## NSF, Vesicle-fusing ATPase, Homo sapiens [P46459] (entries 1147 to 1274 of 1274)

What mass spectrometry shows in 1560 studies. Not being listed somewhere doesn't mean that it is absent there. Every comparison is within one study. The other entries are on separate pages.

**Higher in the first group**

erythrocytes vs circulating reticulocytes [human erythrocytes isolated from peripheral blood vs human circulating reticulocytes isolated from peripheral blood]: 2.7-fold (n=4)
day 8 vs day 0 of neuronal induction, 3D culture [human ReNcell neural stem cells differentiated into neurons]: 1.3-fold (n=2)
day 18 vs day 0 of neuronal induction, 3D culture [human ReNcell neural stem cells differentiated into neurons]: 1.4-fold (n=2)
miR-143 mimic vs scrambled control miRNA [primary human retinal endothelial cells]: 2-fold (n=4)
palbociclib 6 days vs 2 days [human RPE1 cells arrested in G1 with palbociclib]: 1.3-fold (n=3)
palbociclib alone (enlarged) vs palbociclib plus Torin1 for 6 days [human RPE1 cells arrested in G1 with palbociclib]: 1.9-fold (n=3)
enlarged cells vs contact-inhibited cells, both in palbociclib for 6 days [human RPE1 cells arrested in G1 with palbociclib]: 1.4-fold (n=3)
retinoic acid in 10% FBS for 6 days vs undifferentiated [human SH-SY5Y neuroblastoma cells]: 1.6-fold (n=3)
retinoic acid in 3% FBS for 6 days vs undifferentiated [human SH-SY5Y neuroblastoma cells]: 1.8-fold (n=3)
periprosthetic joint infection vs non-infectious arthroplasty failure [sonicate fluid from arthroplasty components removed at revision surgery from people]: 1.9-fold (n=24)
2% DMSO vs N2B27 medium without DMSO [human naive pluripotent stem cells differentiated in 2D culture toward trophectoderm]: 1.7-fold
aging vs control [human WI-38 fibroblast cells]: 1.6-fold

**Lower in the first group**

SARS-CoV-2 infection vs mock [primary human brain astrocytes cultured from healthy cortical tissue]: 1.3-fold (n=3)
EBV infection (4 days) vs uninfected [primary B cells isolated from human peripheral blood and cultured]: 1.4-fold (n=3)
EBV infection (7 days) vs uninfected [primary B cells isolated from human peripheral blood and cultured]: 1.6-fold (n=3)
EBV infection (14 days) vs uninfected [primary B cells isolated from human peripheral blood and cultured]: 1.6-fold (n=3)
EBV infection (28 days) vs uninfected [primary B cells isolated from human peripheral blood and cultured]: 1.7-fold (n=3)
c9+FTLD-TDP vs healthy control [brain tissue from human donors]: 1.6-fold (n=10)
development group (neonates and infants) vs children and adults [brain microvessels isolated from post-mortem human cortex]: 1.8-fold (n=10)
STIL vs FOXJ1-negative epithelium [laser-microdissected epithelial cells from human fallopian tube lesions and high-grade serous carcinoma]: 1.8-fold (n=8)
p53 signature vs FOXJ1-negative epithelium [laser-microdissected epithelial cells from human fallopian tube lesions and high-grade serous carcinoma]: 1.5-fold (n=5)
LYSET knockout vs wild type [lysosomes purified from human HEK293T cells]: 1.6-fold (n=3)
HNF4A DNA-binding domain deletion vs wild type, at day 9 [hepatic progenitor cells (day 9 of differentiation) derived from human embryonic stem cells]: 1.5-fold (n=4)
passage 0 vs day 17 of differentiation [human induced pluripotent stem cells differentiated into keratinocytes in culture]: 1.6-fold (n=5)
imatinib-resistant ImR vs parental K562, both drug-free [human K562 chronic myeloid leukemia cells and their imatinib-resistant derivative ImR]: 1.7-fold (n=4)
HOTAIRM1 shRNA knockdown vs non-target shRNA [human LN-229 glioblastoma cells stably expressing shRNA]: 1.6-fold (n=4)
formalin-fixed paraffin-embedded vs fresh frozen preservation [WHO grade I meningioma tumour tissue from patients]: 1.8-fold (n=8)
pancreatoblastoma vs normal [formalin-fixed paraffin-embedded pancreas tissue from people]: 2-fold (n=9)
pancreatic ductal adenocarcinoma vs normal [formalin-fixed paraffin-embedded pancreas tissue from people]: 1.8-fold (n=9)
long-term zinc treatment vs untreated [human PC-3 prostate cancer cells]: 1.8-fold (n=3)
chronic vs acute stimulation at day 8 [in vitro stimulated primary human T cells]: 1.9-fold (n=3)
Sertoli cell only syndrome vs obstructive azoospermia with normal spermatogenesis [formalin-fixed paraffin-embedded testis biopsies from men with azoospermia]: 2-fold (n=9)
CPSF6 knockdown vs non-silencing control, both at 37 °C [human U-2 OS osteosarcoma cells]: 1.6-fold (n=4)

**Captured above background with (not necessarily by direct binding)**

COA7-Flag pull-down vs wild-type control, Triton X-100 [anti-FLAG pull-downs from human cultured cells]: 26-fold (n=3)
IL-12alpha co-IP vs empty vector, both UV-irradiated [co-immunoprecipitates from transfected human cells]: 3.5-fold (n=3)
IL-23alpha co-IP vs empty vector, both UV-irradiated [co-immunoprecipitates from transfected human cells]: 4.4-fold (n=3)
mEGFP-STXBP5 VAMP-like domain pull-down vs mEGFP alone [GFP-nanobody pull-downs from human endothelial cells expressing mEGFP-tagged proteins]: 51-fold (n=3)
CD47 pull-down vs control vector [anti-HA pull-downs from human glioblastoma cells]: 15-fold (n=3)
HA lysosome IP vs FLAG control IP, both DMSO-treated [lysosome immunoprecipitates (LysoIP, HA-tagged) from patient-derived glioblastoma stem-like cells vs FLAG-tag control immunoprecipitates from patient-derived glioblastoma stem-like cells]: 4.6-fold (n=4)
HA lysosome IP vs FLAG control IP, both mepazine-treated [lysosome immunoprecipitates (LysoIP, HA-tagged) from patient-derived glioblastoma stem-like cells vs FLAG-tag control immunoprecipitates from patient-derived glioblastoma stem-like cells]: 6.4-fold (n=4)
anti-Protrudin immunoprecipitation vs no-antibody control [immunoprecipitates from DSP-crosslinked human HCT116 cells]: 2.1-fold (n=3)
FLAG-ACAD11 pull-down vs empty vector control pull-down [anti-FLAG pull-downs from human HEK293 cells]: 4-fold (n=5)
GFP-METTL9 pull-down vs GFP alone [GFP-Trap pull-downs from human HEK-293 T-REx Flp-In cells]: 4.3-fold (n=3)
wild-type iRhom2-3xHA pull-down vs GFP control [anti-HA immunoprecipitates from human HEK293 cells stably expressing GFP or HA-tagged mouse iRhom2]: quantified only in wild-type iRhom2 (n=3)
GFP-NRBP1 pull-down vs wild-type cells (no GFP), untreated [anti-GFP pull-downs from human HEK293 cells]: 2.9-fold (n=5, technical repeats)
GFP-NRBP1 pull-down vs wild-type cells (no GFP), both treated with 0.5 M sorbitol for 30 min [anti-GFP pull-downs from human HEK293 cells]: 2.6-fold (n=5, technical repeats)
EGFP-MAST1 truncation mast27 pull-down vs EGFP alone [GFP-Trap pull-downs from human HEK293 cells overexpressing EGFP-tagged constructs]: 23-fold (n=3)
EGFP-MAST1 truncation mast116 pull-down vs EGFP alone [GFP-Trap pull-downs from human HEK293 cells overexpressing EGFP-tagged constructs]: 22-fold (n=3)
EGFP-MAST1 truncation mast168 pull-down vs EGFP alone [GFP-Trap pull-downs from human HEK293 cells overexpressing EGFP-tagged constructs]: 24-fold (n=3)
BmTyr with Cu labeling vs untransfected [human HEK293T cells, nucleus proximity-labeling samples]: quantified only in BmTyr Cu (n=3)
TMEM192-3xHA vs TMEM192-2xFLAG IP, in parental cells [lysosome immunoprecipitations from human 293T cells expressing tagged TMEM192]: 4-fold (n=4)
TMEM192-3xHA vs TMEM192-2xFLAG IP, in TECPR2 mutant cells [lysosome immunoprecipitations from human 293T cells expressing tagged TMEM192]: 5.9-fold (n=4)
miniTurbo-CSNK1G1 (30 min biotin) vs miniTurbo-V5 alone (60 min biotin) [streptavidin pull-downs from human HEK293T cells]: 2.8-fold (n=3)
oligo-pS94-NME1 bait vs pS94-NME1 bait [NME1 pull-downs from human HEK293T cell lysate]: 3.3-fold (n=4, technical repeats)
oligo-pS94-NME1 bait vs unphosphorylated NME1 bait [NME1 pull-downs from human HEK293T cell lysate]: 3.6-fold (n=4, technical repeats)
AIFM1-HA pull-down vs mock [anti-HA pull-downs from human HEK293T AIFM1 knockout cells]: 3.8-fold (n=4)
NUDT5-3xFlag pull-down vs untagged control pull-down [anti-FLAG pull-downs from human HEK293T cells]: 4.2-fold (n=3, technical repeats)
NUDT5 Y74F-3xFlag pull-down vs untagged control pull-down [anti-FLAG pull-downs from human HEK293T cells]: 4.1-fold (n=3, technical repeats)
mEGFP-SEC22B pull-down vs mEGFP alone pull-down [GFP-Trap pull-downs from lentivirally transduced human HUVECs]: 9.4-fold (n=3)
ARHGAP45-OST pull-down vs untagged control pull-down, 5 min anti-CD3 [Strep-Tactin pull-downs from human Jurkat T cells]: quantified only in bait 5 min (n=2)
GFP-TSPN6 pull-down vs GFP alone [anti-GFP pull-downs from human MCF-7 cells overexpressing GFP-tagged proteins vs anti-GFP pull-downs from human MCF-7 cells overexpressing GFP]: 130-fold (n=4)
galectin-9 IP vs isotype IgG IP [anti-galectin-9 immunoprecipitates from human monocyte-derived dendritic cells vs anti-IgG isotype control immunoprecipitates from human monocyte-derived dendritic cells]: 5.2-fold (n=3)
IFNAR2-TurboID vs Lyn11-GFP-TurboID, no IFN-α2 [streptavidin pull-downs of biotinylated proteins from human MRC-5/hTERT lung fibroblasts expressing TurboID fusions]: quantified only in IFNAR2 0 min (n=3)
IFNAR2-TurboID vs Lyn11-GFP-TurboID, both with IFN-α2 for 20 min [streptavidin pull-downs of biotinylated proteins from human MRC-5/hTERT lung fibroblasts expressing TurboID fusions]: quantified only in IFNAR2 20 min (n=3)
IFNAR2-TurboID vs Lyn11-GFP-TurboID, both with IFN-α2 for 60 min [streptavidin pull-downs of biotinylated proteins from human MRC-5/hTERT lung fibroblasts expressing TurboID fusions]: 3.2-fold (n=3)
BirA-KINDLIN3 vs wild type, both with biotin [streptavidin pull-downs from human NB4 promyelocytic leukemia cells differentiated with ATRA for 7 days]: 5.4-fold (n=3)
YFP-PML pull-down vs wild-type control pull-down, both untreated [anti-GFP nanobody pull-downs from nuclear extracts of human U2OS cells]: 2.7-fold (n=4)
YFP-PML pull-down vs wild-type control pull-down, both treated with 1 uM arsenic for 2 h [anti-GFP nanobody pull-downs from nuclear extracts of human U2OS cells]: 2.8-fold (n=4)

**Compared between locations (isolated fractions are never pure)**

late vs early endosomes, infected without amphotericin B [Homo sapiens A549 cells]: 1.5-fold higher (n=3)
primary adipocytes vs stromal vascular fraction [Homo sapiens]: 2-fold lower (n=7)
density fraction 4 (endo-lysosomal-enriched EVs) vs fraction 1 (plasma membrane-enriched EVs) [extracellular vesicles isolated by density gradient from postmortem brain tissue of individuals with Alzheimer's disease]: 4.3-fold higher (n=8)
density fraction 8 vs fraction 1 [extracellular vesicles isolated by density gradient from postmortem brain tissue of individuals with Alzheimer's disease]: 5-fold higher (n=5)
immune-enriched vs tumor-enriched cellular neighborhood [archival FFPE triple-negative breast cancer tissue, laser-microdissected cellular neighborhoods]: 2-fold higher (n=4)
membrane/organelle fraction vs cytosol, resting cells [Homo sapiens CD4+ T cells]: 2.6-fold higher (n=3)
CD8+ T cells vs B cells [Homo sapiens]: 1.6-fold lower (n=4)
artery vs adjacent parenchyma, non-demented control [Homo sapiens]: 2.7-fold lower (n=4)
cortical plate vs ventricular zone [microdissected layers of human developing neocortex]: 2.3-fold higher (n=4, technical repeats)
nucleus vs cytoplasm in mock-infected cells [Homo sapiens cultured cells]: 10-fold lower (n=4)
exomeres vs extracellular vesicle pellet, 2D culture [conditioned medium of human DiFi colorectal cancer cells]: 4-fold lower (n=3)
supermeres vs extracellular vesicle pellet, 2D culture [conditioned medium of human DiFi colorectal cancer cells]: quantified only in EV pellet 2D (n=3)
exomeres vs extracellular vesicle pellet, 3D culture [conditioned medium of human DiFi colorectal cancer cells]: 7.9-fold lower (n=3)
supermeres vs extracellular vesicle pellet, 3D culture [conditioned medium of human DiFi colorectal cancer cells]: quantified only in EV pellet 3D (n=3)
embryonic stem cells vs foreskin fibroblasts [Homo sapiens]: 6.3-fold lower (n=3)
fibroblasts vs embryonic stem cells [Homo sapiens]: 2.9-fold higher (n=3)
fibroblastic foci vs IPF alveoli [laser-capture microdissected formalin-fixed lung tissue from humans]: 1.7-fold higher (n=12)
fibroblasts vs iPSCs [Homo sapiens]: 2.6-fold higher (n=3)
foreskin fibroblasts vs H9 embryonic stem cells [Homo sapiens]: 2-fold higher (n=3)
foreskin fibroblasts vs HS980 embryonic stem cells [Homo sapiens]: 2.1-fold higher (n=3)
nuclear vs cytoplasmic fraction, mock-infected [Homo sapiens foreskin fibroblasts]: 1.7-fold lower (n=3)
tumor cell regions vs cancer-associated fibroblast regions [Homo sapiens]: 2.7-fold higher (n=3)
plasma membrane vs crude membrane in HBMEC/ciB cells [Homo sapiens HBMEC/ciB cells]: 1.5-fold higher (n=3)
nuclear fraction vs cytoplasmic fraction [Homo sapiens HEK293F cells]: 3.6-fold lower (n=4)
microsomes vs cell lysate [human HEK293T cells expressing cleavable epitope-tagged REEP5]: 3.6-fold higher (n=3)
microsomes vs cell lysate [human HEK293T cells expressing cleavable epitope-tagged SEC61b]: 3.1-fold higher (n=3)
hepatic stellate cells vs hepatocytes [Homo sapiens]: 1.8-fold higher (n=3)
HT-29 cells vs iPSCs [Homo sapiens]: 1.8-fold higher (n=3)
Huh-7 Lunet hepatoma cells vs HEK293 cells [Homo sapiens]: 3.3-fold lower (n=4)
hiPS cells vs HEK293 cells, both carrying inducible KRAB-dCas9 [Homo sapiens]: 2.3-fold lower (n=3)
liver sinusoidal endothelial cells vs hepatocytes [Homo sapiens]: 1.6-fold lower (n=3)
monocytes vs CD8+ T cells [Homo sapiens]: 2.9-fold higher (n=4)
hSYN1::dTomato+ neurons vs SOX2::EGFP+ progenitors at day 40 [Homo sapiens]: 1.3-fold higher (n=3)
hSYN1::dTomato+ neurons vs SOX2::EGFP+ progenitors at day 90 [Homo sapiens]: 1.3-fold higher (n=3)
hSYN1::dTomato+ neurons vs SOX2::EGFP+ progenitors at day 120 [Homo sapiens]: 1.3-fold higher (n=3)
PC3 vs 22RV1 cells, both vehicle controls in full medium [Homo sapiens]: 4.9-fold higher (n=2)
large EVs vs small EVs, both from non-demented controls [Homo sapiens prefrontal cortex]: 8.6-fold higher (n=3, technical repeats)
RKO cells vs iPSCs [Homo sapiens]: 1.5-fold higher (n=3)
tumor cell compartment vs stroma compartment, primary tumor [Homo sapiens]: 6.4-fold higher (n=12)
spinal cord vs cerebral cortex [formalin-fixed paraffin-embedded mid-gestation human fetal brain tissue (14-16 gestational weeks)]: 4.6-fold higher (n=6)
white matter vs cortex in control brain [laser-microdissected formalin-fixed post-mortem human brain tissue]: 1.6-fold lower (n=3)

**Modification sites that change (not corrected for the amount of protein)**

K198 GlyGly(K) remnant of ubiquitin and ISG15 conjugation (P46459): ISG15 knockdown vs control [lipid droplets isolated from oleic acid-treated, Mycobacterium tuberculosis-infected human THP-1 macrophages]: quantified only in Control (n=3)
S207 phosphorylation (P46459): 10% serum (10 min) vs untreated [human cardiac myocytes (HCM) in culture]: 2.2-fold higher (n=4)
S207 phosphorylation (P46459): 10% serum (10 min) vs untreated [human DLD-1 cells]: 1.7-fold higher (n=4)
S207 phosphorylation (P46459): 10% serum (10 min) vs untreated [human HaCaT cells]: 1.9-fold higher (n=4)
S207 phosphorylation (P46459): long-term estrogen-deprived (LTED) vs parental, both serum-starved and unstimulated [human MCF7 breast cancer cells]: 4.9-fold higher (n=3)
S207 phosphorylation (P46459): tamoxifen-resistant (TAMR) vs parental, both serum-starved and unstimulated [human MCF7 breast cancer cells]: 5.2-fold higher (n=3)
S207 phosphorylation (P46459): 10% serum (10 min) vs untreated [human ML-1 cells]: 2.3-fold higher (n=4)
S207 phosphorylation (P46459): 2 µM rosiglitazone vs solvent control [differentiated human SGBS adipocytes at day 12]: 2.9-fold higher (n=4)
S207 phosphorylation (P46459): SCF (8 min) vs untreated [human skin-derived mast cells cultured from skin]: 1.9-fold higher (n=3)
S207 phosphorylation (P46459): SCF (30 min) vs untreated [human skin-derived mast cells cultured from skin]: 1.8-fold higher (n=3)
S207 phosphorylation (P46459): SCF (8 min) vs untreated [human skin-derived mast cells cultured from foreskin tissue]: 1.9-fold higher (n=3)
S207 phosphorylation (P46459): SCF (30 min) vs untreated [human skin-derived mast cells cultured from foreskin tissue]: 1.8-fold higher (n=3)
S339 phosphorylation (P46459): additional 10% serum (10 min) vs untreated [human SU-DHL-4 cells]: 4.2-fold lower (n=4)
S343 phosphorylation (P46459): 10% serum (10 min) vs untreated [human DLD-1 cells]: 2.3-fold lower (n=4)
S421 phosphorylation (P46459): 10% serum (10 min) vs untreated [human DLD-1 cells]: 9.6-fold lower (n=4)
S739 phosphorylation (P46459): 30 min anti-IgM stimulation vs unstimulated, both with DMSO solvent [human BL-2 Burkitt lymphoma cells]: 1.5-fold higher (n=2)
S739 phosphorylation (P46459): DYRK1B-SFB overexpression (doxycycline, 36 h) vs DYRK1B control line [human RPE1 epithelial cells]: 3.8-fold higher (n=2)
S739 phosphorylation (P46459): DYRK1A(WT)-SFB overexpression vs parental [human RPE-1 retinal pigment epithelial cells]: 8-fold higher (n=4)
S739 phosphorylation (P46459): kinase-dead DYRK1A(K188R)-SFB vs wild-type DYRK1A-SFB overexpression [human RPE-1 retinal pigment epithelial cells]: 6.2-fold lower (n=4)